Title: Homo sapiens DEFA6 – Defensin-6 [Q01524]

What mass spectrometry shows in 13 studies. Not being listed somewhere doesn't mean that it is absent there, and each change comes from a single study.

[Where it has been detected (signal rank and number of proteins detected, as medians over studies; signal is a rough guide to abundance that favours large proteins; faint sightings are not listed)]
  duodenum: #16 of 1300 (2 studies, 12 to 19)
  intestine: #120 of 2400 (2 studies, 32 to 210)
  jejunum: #32 of 160 (1 study)
  jejunal mucosa: #230 of 6400 (1 study)
  ileum: #260 of 3500 (1 study)
  terminal ileum: #230 of 1500 (1 study)
  colon: #2200 of 4800 (3 studies, 260 to 3200)
  jejunal enteroids: #2800 of 6700 (1 study)

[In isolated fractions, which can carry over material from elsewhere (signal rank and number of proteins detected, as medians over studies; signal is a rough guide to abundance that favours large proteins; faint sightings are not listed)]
  LS1034 cells, culture medium: #1600 of 5700 (1 study)

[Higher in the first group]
  ulcerative colitis affected area vs control [ascending colon biopsies from pediatric patients]: 4.2× (n=30)